## Veillonella parvula cell lipids: lactate plus nitrate versus nitrate alone

Veillonella parvula cannot ferment sugars and uses lactate as its preferred carbon and energy source, while nitrate can serve as an anaerobic electron acceptor. A xanthine dehydrogenase-disrupted strain (SKV38 xdh::cat) was grown anaerobically in a yeast extract and casein digest medium with nitrate, with or without added lactate, and cell lipids were profiled by reversed-phase LC-MS in positive mode. This comparison shows what adding lactate does to nitrate-grown cells.

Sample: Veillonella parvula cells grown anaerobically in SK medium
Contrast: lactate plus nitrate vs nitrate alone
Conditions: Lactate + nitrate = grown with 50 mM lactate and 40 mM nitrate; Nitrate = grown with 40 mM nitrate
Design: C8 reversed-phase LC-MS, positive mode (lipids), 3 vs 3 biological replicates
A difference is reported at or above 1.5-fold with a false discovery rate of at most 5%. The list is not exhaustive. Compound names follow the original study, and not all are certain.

Of 70 compounds tested, 8 were higher and 3 lower in “Lactate + nitrate” than in “Nitrate”.

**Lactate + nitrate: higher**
DG 30:0 | 2.9-fold, 3/3 agree
DG 34:1 | 2.5-fold, 3/3 agree
DG 32:0 | 2.4-fold, 3/3 agree
DG 32:1 | 2.4-fold, 3/3 agree
DG 36:1 | 2.2-fold, 3/3 agree
DG 34:0 | 1.8-fold, 3/3 agree
LPE 18:1 | 1.7-fold, 3/3 agree
PE 36:1 | 1.6-fold, 3/3 agree

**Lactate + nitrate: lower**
DG 35:2 | 2.5-fold, 3/3 agree
PE P-36:2 or PE O-36:3 | 2.2-fold, 3/3 agree
DG 38:2 | 1.7-fold, 3/3 agree

Adding lactate raises saturated and monounsaturated diacylglycerols such as DG 30:0, 32:0, 32:1, 34:1 and 36:1, whereas more unsaturated species (DG 35:2, DG 38:2) and a plasmalogen or ether PE fall. Cells grown on lactate alone carry much of the same pattern, consistent with a lactate effect.